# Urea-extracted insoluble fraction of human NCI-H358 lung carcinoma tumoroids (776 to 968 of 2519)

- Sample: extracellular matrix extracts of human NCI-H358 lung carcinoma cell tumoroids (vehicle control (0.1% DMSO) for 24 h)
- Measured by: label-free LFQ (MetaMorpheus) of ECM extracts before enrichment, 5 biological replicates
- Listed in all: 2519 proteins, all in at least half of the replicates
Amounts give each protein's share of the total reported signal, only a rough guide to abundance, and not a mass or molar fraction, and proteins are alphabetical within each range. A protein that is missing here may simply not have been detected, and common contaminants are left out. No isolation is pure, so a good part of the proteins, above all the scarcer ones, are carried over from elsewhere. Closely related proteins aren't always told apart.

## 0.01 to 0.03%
- ACSL3 Fatty acid CoA ligase Acsl3 [O95573]
- ACTN2 Alpha-actinin-2 [P35609]
- ACTR2 Actin-related protein 2 [P61160]
- ADGRG1 Adhesion G-protein coupled receptor G1 [Q9Y653]
- AGK Acylglycerol kinase, mitochondrial [Q53H12]
- AKAP1 A-kinase anchor protein 1, mitochondrial [Q92667]
- ALDH3A2 Aldehyde dehydrogenase family 3 member A2 [P51648]
- ANP32A Acidic leucine-rich nuclear phosphoprotein 32 family member A [P39687]
- ANXA3 Annexin A3 [P12429]
- AP1AR AP-1 complex-associated regulatory protein [Q63HQ0]
- APMAP Adipocyte plasma membrane-associated protein [Q9HDC9]
- APOE Apolipoprotein E [P02649]
- ARCN1 Coatomer subunit delta [P48444]
- ARF3 ADP-ribosylation factor 3 [P61204]
- ARL6IP5 PRA1 family protein 3 [O75915]
- ATP5IF1 ATPase inhibitor, mitochondrial [Q9UII2]
- ATP5MF ATP synthase F(0) complex subunit f, mitochondrial [P56134]
- ATP5MK ATP synthase F(0) complex subunit k, mitochondrial [Q96IX5]
- BCLAF1 Bcl-2-associated transcription factor 1 [Q9NYF8]
- BICD2 Protein bicaudal D homolog 2 [Q8TD16]
- BRIX1 Ribosome biogenesis protein BRX1 homolog [Q8TDN6]
- CALU Calumenin [O43852]
- CAPS Calcyphosin [Q13938]
- CBR1 Carbonyl reductase [NADPH] 1 [P16152]
- CCDC12 Coiled-coil domain-containing protein 12 [Q8WUD4]
- CD47 Leukocyte surface antigen CD47 [Q08722]
- CDC42 Cell division control protein 42 homolog [P60953]
- CHMP4B Charged multivesicular body protein 4b [Q9H444]
- CKB Creatine kinase B-type [P12277]
- CNDP2 Cytosolic non-specific dipeptidase [Q96KP4]
- CNTRL Centriolin [Q7Z7A1]
- COL18A1 Collagen alpha-1(XVIII) chain [P39060]
- COL6A2 Collagen alpha-2(VI) chain [P12110]
- COPB1 Coatomer subunit beta [P53618]
- COPG1 Coatomer subunit gamma-1 [Q9Y678]
- CORO1C Coronin-1C [Q9ULV4]
- CPNE3 Copine-3 [O75131]
- CRYZ Quinone oxidoreductase [Q08257]
- CSE1L Exportin-2 [P55060]
- DCAF13 DDB1- and CUL4-associated factor 13 [Q9NV06]
- DCAF7 DDB1- and CUL4-associated factor 7 [P61962]
- DDX23 Probable ATP-dependent RNA helicase DDX23 [Q9BUQ8]
- DDX39B Spliceosome RNA helicase DDX39B [Q13838]
- DDX42 ATP-dependent RNA helicase DDX42 [Q86XP3]
- DDX46 Probable ATP-dependent RNA helicase DDX46 [Q7L014]
- DIABLO Diablo IAP-binding mitochondrial protein [Q9NR28]
- DNAJA1 DnaJ homolog subfamily A member 1 [P31689]
- DNAJA2 DnaJ homolog subfamily A member 2 [O60884]
- DNAJA3 DnaJ homolog subfamily A member 3, mitochondrial [Q96EY1]
- DNAJB1 DnaJ homolog subfamily B member 1 [P25685]
- EEF1B2 Elongation factor 1-beta [P24534]
- EEF1D Elongation factor 1-delta [P29692]
- EIF3B Eukaryotic translation initiation factor 3 subunit B [P55884]
- EIF3C Eukaryotic translation initiation factor 3 subunit C [Q99613]
- EIF3E Eukaryotic translation initiation factor 3 subunit E [P60228]
- EIF3F Eukaryotic translation initiation factor 3 subunit F [O00303]
- EIF3L Eukaryotic translation initiation factor 3 subunit L [Q9Y262]
- EMC2 ER membrane protein complex subunit 2 [Q15006]
- EMC7 Endoplasmic reticulum membrane protein complex subunit 7 [Q9NPA0]
- ERP44 Endoplasmic reticulum resident protein 44 [Q9BS26]
- FAM162A Protein FAM162A [Q96A26]
- FAM3C Protein FAM3C [Q92520]
- FUNDC2 FUN14 domain-containing protein 2 [Q9BWH2]
- FUT8 Alpha-(1,6)-fucosyltransferase [Q9BYC5]
- GNAS Guanine nucleotide-binding protein G(s) subunit alpha isoforms short [P63092]
- GNG5 Guanine nucleotide-binding protein G(I)/G(S)/G(O) subunit gamma-5 [P63218]
- GOLGA5 Golgin subfamily A member 5 [Q8TBA6]
- HMGB3 High mobility group protein B3 [O15347]
- HMOX1 Heme oxygenase 1 [P09601]
- HNRNPC Heterogeneous nuclear ribonucleoproteins C1/C2 [P07910]
- HSD17B10 3-hydroxyacyl-CoA dehydrogenase type-2 [Q99714]
- HSD17B12 Very-long-chain 3-oxoacyl-CoA reductase [Q53GQ0]
- HSDL1 Inactive hydroxysteroid dehydrogenase-like protein 1 [Q3SXM5]
- HSP90B1 Endoplasmin [P14625]
- HSPA2 Heat shock-related 70 kDa protein 2 [P54652]
- HSPD1 60 kDa heat shock protein, mitochondrial [P10809]
- IGF1R Insulin-like growth factor 1 receptor [P08069]
- IGF2BP2 Insulin-like growth factor 2 mRNA-binding protein 2 [Q9Y6M1]
- KIDINS220 Kinase D-interacting substrate of 220 kDa [Q9ULH0]
- KIF5B Kinesin-1 heavy chain [P33176]
- KPNA2 Importin subunit alpha-1 [P52292]
- LAMB1 Laminin subunit beta-1 [P07942]
- LARS1 Leucine--tRNA ligase, cytoplasmic [Q9P2J5]
- LCP1 Plastin-2 [P13796]
- LEMD3 Inner nuclear membrane protein Man1 [Q9Y2U8]
- LETM1 Mitochondrial proton/calcium exchanger protein [O95202]
- LRRC59 Leucine-rich repeat-containing protein 59 [Q96AG4]
- MANF Mesencephalic astrocyte-derived neurotrophic factor [P55145]
- MAP4 Microtubule-associated protein 4 [P27816]
- MAPRE1 Microtubule-associated protein RP/EB family member 1 [Q15691]
- MDH2 Malate dehydrogenase, mitochondrial [P40926]
- MGST2 Microsomal glutathione S-transferase 2 [Q99735]
- MRPL12 Large ribosomal subunit protein bL12m [P52815]
- MRPL13 Large ribosomal subunit protein uL13m [Q9BYD1]
- MRPL19 Large ribosomal subunit protein bL19m [P49406]
- MRPL20 Large ribosomal subunit protein bL20m [Q9BYC9]
- MRPL23 Large ribosomal subunit protein uL23m [Q16540]
- MRPL39 Large ribosomal subunit protein mL39 [Q9NYK5]
- MRPL4 Large ribosomal subunit protein uL4m [Q9BYD3]
- MRPL45 Large ribosomal subunit protein mL45 [Q9BRJ2]
- MRTO4 mRNA turnover protein 4 homolog [Q9UKD2]
- MUC16 Mucin-16 [Q8WXI7]
- MYL12B Myosin regulatory light chain 12B [O14950]
- MYO19 Unconventional myosin-XIX [Q96H55]
- MYO6 Unconventional myosin-VI [Q9UM54]
- NACA Nascent polypeptide-associated complex subunit alpha, muscle-specific form [E9PAV3]
- NDUFA11 NADH dehydrogenase [ubiquinone] 1 alpha subcomplex subunit 11 [Q86Y39]
- NDUFB1 NADH dehydrogenase [ubiquinone] 1 beta subcomplex subunit 1 [O75438]
- NDUFS4 NADH dehydrogenase [ubiquinone] iron-sulfur protein 4, mitochondrial [O43181]
- NDUFS8 NADH dehydrogenase [ubiquinone] iron-sulfur protein 8, mitochondrial [O00217]
- NIPSNAP1 Protein NipSnap homolog 1 [Q9BPW8]
- NSUN2 RNA cytosine C(5)-methyltransferase NSUN2 [Q08J23]
- NUDT21 Cleavage and polyadenylation specificity factor subunit 5 [O43809]
- OPA1 Dynamin-like GTPase OPA1, mitochondrial [O60313]
- PAM16 Mitochondrial import inner membrane translocase subunit TIM16 [Q9Y3D7]
- PCBP2 Poly(rC)-binding protein 2 [Q15366]
- PCYOX1 Prenylcysteine oxidase 1 [Q9UHG3]
- PDCD6 Programmed cell death protein 6 [O75340]
- PDF Peptide deformylase, mitochondrial [Q9HBH1]
- PDHA1 Pyruvate dehydrogenase E1 component subunit alpha, somatic form, mitochondrial [P08559]
- PDIA6 Protein disulfide-isomerase A6 [Q15084]
- PEX11B Peroxisomal membrane protein 11B [O96011]
- PFKL ATP-dependent 6-phosphofructokinase, liver type [P17858]
- PKP2 Plakophilin-2 [Q99959]
- PLD3 5'-3' exonuclease PLD3 [Q8IV08]
- PLIN3 Perilipin-3 [O60664]
- PNN Pinin [Q9H307]
- POLR2A DNA-directed RNA polymerase II subunit RPB1 [P24928]
- POLR2B DNA-directed RNA polymerase II subunit RPB2 [P30876]
- PPP1CA Serine/threonine-protein phosphatase PP1-alpha catalytic subunit [P62136]
- PPP1CB Serine/threonine-protein phosphatase PP1-beta catalytic subunit [P62140]
- PPP1R13L RelA-associated inhibitor [Q8WUF5]
- PPT1 Palmitoyl-protein thioesterase 1 [P50897]
- PRSS23 Serine protease 23 [O95084]
- PSMA1 Proteasome subunit alpha type-1 [P25786]
- PSMA5 Proteasome subunit alpha type-5 [P28066]
- PSMC2 26S proteasome regulatory subunit 7 [P35998]
- PTBP3 Polypyrimidine tract-binding protein 3 [O95758]
- PTPN1 Tyrosine-protein phosphatase non-receptor type 1 [P18031]
- PTPRF Receptor-type tyrosine-protein phosphatase F [P10586]
- PWP2 Periodic tryptophan protein 2 homolog [Q15269]
- PYCR1 Pyrroline-5-carboxylate reductase 1, mitochondrial [P32322]
- PYGB Glycogen phosphorylase, brain form [P11216]
- RAB1A Ras-related protein Rab-1A [P62820]
- RAB27B Ras-related protein Rab-27B [O00194]
- RALB Ras-related protein Ral-B [P11234]
- RDH11 Retinol dehydrogenase 11 [Q8TC12]
- RDH13 Retinol dehydrogenase 13 [Q8NBN7]
- RHOT1 Mitochondrial Rho GTPase 1 [Q8IXI2]
- RPA1 Replication protein A 70 kDa DNA-binding subunit [P27694]
- RPF2 Ribosome production factor 2 homolog [Q9H7B2]
- S100A16 Protein S100-A16 [Q96FQ6]
- S100P Protein S100-P [P25815]
- SARNP SAP domain-containing ribonucleoprotein [P82979]
- SART3 Spliceosome associated factor 3, U4/U6 recycling protein [Q15020]
- SCAMP1 Secretory carrier-associated membrane protein 1 [O15126]
- SDC4 Syndecan-4 [P31431]
- SEC23A Protein transport protein Sec23A [Q15436]
- SEC31A Protein transport protein Sec31A [O94979]
- SERPINB5 Serpin B5 [P36952]
- SF3B1 Splicing factor 3B subunit 1 [O75533]
- SLC25A19 Mitochondrial thiamine pyrophosphate carrier [Q9HC21]
- SLC2A1 Solute carrier family 2, facilitated glucose transporter member 1 [P11166]
- SND1 Staphylococcal nuclease domain-containing protein 1 [Q7KZF4]
- SNRPA U1 small nuclear ribonucleoprotein A [P09012]
- SNRPD1 Small nuclear ribonucleoprotein Sm D1 [P62314]
- SNRPD2 Small nuclear ribonucleoprotein Sm D2 [P62316]
- SPATS2L SPATS2-like protein [Q9NUQ6]
- STAT1 Signal transducer and activator of transcription 1-alpha/beta [P42224]
- STOML2 Stomatin-like protein 2, mitochondrial [Q9UJZ1]
- SYNGR2 Synaptogyrin-2 [O43760]
- TARDBP TAR DNA-binding protein 43 [Q13148]
- TDRKH Tudor and KH domain-containing protein [Q9Y2W6]
- THRAP3 Thyroid hormone receptor-associated protein 3 [Q9Y2W1]
- TIMM23 Mitochondrial import inner membrane translocase subunit Tim23 [O14925]
- TMEM126A Transmembrane protein 126A [Q9H061]
- TMEM201 Transmembrane protein 201 [Q5SNT2]
- TMEM245 Transmembrane protein 245 [Q9H330]
- TPD52L2 Tumor protein D54 [O43399]
- TPPP3 Tubulin polymerization-promoting protein family member 3 [Q9BW30]
- TUBA1B Tubulin alpha-1B chain [P68363]
- TUBA3E Tubulin alpha-3E chain [Q6PEY2]
- TXNDC5 Thioredoxin domain-containing protein 5 [Q8NBS9]
- UBAP2L Ubiquitin-associated protein 2-like [Q14157]
- UFL1 E3 UFM1-protein ligase 1 [O94874]
- UGP2 UTP--glucose-1-phosphate uridylyltransferase [Q16851]
- UNC45A Protein unc-45 homolog A [Q9H3U1]
- UQCC3 Ubiquinol-cytochrome-c reductase complex assembly factor 3 [Q6UW78]
- WDR1 WD repeat-containing protein 1 [O75083]
- WDR46 WD repeat-containing protein 46 [O15213]
- XPO1 Exportin-1 [O14980]
- YES1 Tyrosine-protein kinase Yes [P07947]
- ZMPSTE24 CAAX prenyl protease 1 homolog [O75844]